## nspg-13, DUF19 domain-containing protein, Caenorhabditis elegans

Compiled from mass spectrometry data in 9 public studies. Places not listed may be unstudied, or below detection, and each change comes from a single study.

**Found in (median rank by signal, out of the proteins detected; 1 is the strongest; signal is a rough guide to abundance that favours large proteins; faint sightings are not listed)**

* intestine  #790 of 2100 (1 study)
* whole organism  #1300 of 5100 (3 studies, 1000 to 2000)
* whole animal  #2000 of 5000 (3 studies, 1500 to 2400)
* adult worm  #1300 of 2100 (1 study)

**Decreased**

* ufd-3 mutant vs wild type, in whole Caenorhabditis elegans worms: 3.3× (n=3)

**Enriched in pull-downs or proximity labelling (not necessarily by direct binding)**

* ENDU-2::EGFP pull-down vs control pull-down, in anti-GFP immunoprecipitates from Caenorhabditis elegans animals: quantified only in ENDU-2 IP (n=2)

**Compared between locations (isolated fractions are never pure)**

* gonad vs intestine, single-worm tissue, in Caenorhabditis elegans: quantified only in intestine, 1 worm (n=6)
* gonad vs intestine, tissue pooled from five worms, in Caenorhabditis elegans: quantified only in intestine, 5 worms (n=4)